## Homo sapiens Metabotropic glutamate receptor 2 (GRM2)

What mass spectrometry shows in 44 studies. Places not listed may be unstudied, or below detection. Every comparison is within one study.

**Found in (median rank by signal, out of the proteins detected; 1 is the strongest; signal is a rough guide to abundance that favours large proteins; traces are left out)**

• prefrontal cortex  rank 1400 of 8500 (1 study)
• cerebral cortex  rank 1400 of 5500 (5 studies, 1200 to 1800)
• iPSC-derived dopaminergic neurons  rank 2100 of 8800 (1 study)
• premotor cortex  rank 1400 of 3700 (1 study)
• perirhinal cortex  rank 1700 of 4900 (1 study)
• cerebellum  rank 1600 of 3700 (5 studies, 1000 to 2400)
• temporal cortex  rank 1800 of 4800 (2 studies, 1700 to 1900)
• CA1 region of hippocampus  rank 2000 of 5300 (1 study)
• entorhinal cortex  rank 1900 of 4800 (1 study)
• brain  rank 2100 of 4900 (4 studies, 1200 to 3000)
• white matter  rank 2700 of 6900 (1 study)
• frontal cortex  rank 2100 of 3900 (4 studies, 990 to 3400)
• iPSC-derived neurons  rank 2900 of 6900 (3 studies, 2700 to 3700)
• iPSC-derived cortical neurons  rank 2500 of 4600 (1 study)
• hippocampus  rank 2400 of 4200 (3 studies, 2000 to 2400)
• temporal lobe  rank 2300 of 3800 (1 study)
• induced neurons  rank 3300 of 7000 (4 studies, 1700 to 4000)
• medulloblastoma  rank 4000 of 8200 (1 study)
• medulloblastoma tumor  rank 4000 of 8300 (1 study)
• iPSC-derived neuronal cells  rank 4200 of 7600 (1 study)
• cerebral organoids  rank 4900 of 7800 (1 study)

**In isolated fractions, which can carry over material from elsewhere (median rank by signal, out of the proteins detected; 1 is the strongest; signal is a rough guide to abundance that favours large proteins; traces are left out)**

• cerebral cortex, synaptoneurosomes  rank 1100 of 5400 (1 study)
• angular gyrus, sarkosyl-insoluble fraction  rank 1500 of 7500 (1 study)

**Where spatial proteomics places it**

• plasma membrane  iNeurons

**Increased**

• cortical organoids (IDMA medium) vs undifferentiated iPSCs [10-week cortical organoids differentiated from human induced pluripotent stem cells vs human induced pluripotent stem cells (UCLiOO017-A-1 line)]: quantified only in IDMA organoid (n=3)
• cortical organoids (BrainPhys medium) vs undifferentiated iPSCs [10-week cortical organoids differentiated from human induced pluripotent stem cells vs human induced pluripotent stem cells (UCLiOO017-A-1 line)]: quantified only in BrainPhys organoid (n=3)
• Ngn2-induced neurons (18 days) vs hiPSCs [human hiPSC-derived Ngn2-induced neurons vs human hiPSCs]: 5.6x (n=2)
• day 2 vs day 0 of neuronal differentiation [H9 human embryonic stem cells differentiating into induced neurons by NGN2 induction]: 1.5x (n=2)
• day 4 vs day 0 of neuronal differentiation [H9 human embryonic stem cells differentiating into induced neurons by NGN2 induction]: 1.6x (n=2)
• day 6 vs day 0 of neuronal differentiation [H9 human embryonic stem cells differentiating into induced neurons by NGN2 induction]: 3.8x (n=2)
• day 8 vs day 0 of neuronal differentiation [H9 human embryonic stem cells differentiating into induced neurons by NGN2 induction]: 11x (n=2); this study has 2 more such comparisons
• 9 days of differentiation vs undifferentiated iPSCs [human iPSC-derived NGN2-induced glial-free excitatory neurons (igNeurons) differentiated from iPSCs]: quantified only in Day 9 (n=3)
• day 40 neurons vs undifferentiated iPSCs [human iPSC-derived NGN2-induced glial-free excitatory neurons (igNeurons) differentiated from iPSCs]: quantified only in Day 40 (n=3)
• day 3 of neuronal differentiation vs undifferentiated iPSCs [human KOLF2.1J iPSCs differentiated into neurons in culture]: 4.3x (n=5)
• day 7 of neuronal differentiation vs undifferentiated iPSCs [human KOLF2.1J iPSCs differentiated into neurons in culture]: 45x (n=5)
• day 10 of neuronal differentiation vs undifferentiated iPSCs [human KOLF2.1J iPSCs differentiated into neurons in culture]: 44x (n=5)
• day 14 of neuronal differentiation vs undifferentiated iPSCs [human KOLF2.1J iPSCs differentiated into neurons in culture]: 45x (n=5); this study has 2 more such comparisons
• day 5 vs day 3 of doxycycline-induced NGN3 differentiation [human NGN3-inducible iPSC-derived neurons (NGN3m line) differentiated in culture]: quantified only in Day 5 (n=3)
• H1N1 (MOI 5, 5 days) vs mock infection [human iPSC-derived (KOLF2.1J) neurons differentiated for 21 days]: 1.5x (n=3)
• day 15 of differentiation vs day 0, wild type [human LUHMES cells differentiated towards neurons in culture]: quantified only in WT day 15 (n=3)
• day 90 vs day 60 [intact dorsal forebrain-enriched telencephalic organoids grown from human H9 embryonic stem cells]: 1.4x (n=3)

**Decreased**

• term vs second trimester gestation [extracellular vesicles isolated from human amniotic fluid]: quantified only in Second trimester (n=6)

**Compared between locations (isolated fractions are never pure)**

• density fraction 4 (endo-lysosomal-enriched EVs) vs fraction 1 (plasma membrane-enriched EVs) [extracellular vesicles isolated by density gradient from postmortem brain tissue of individuals with Alzheimer's disease]: 1.7x lower (n=8)
• density fraction 8 vs fraction 1 [extracellular vesicles isolated by density gradient from postmortem brain tissue of individuals with Alzheimer's disease]: 2.5x lower (n=5)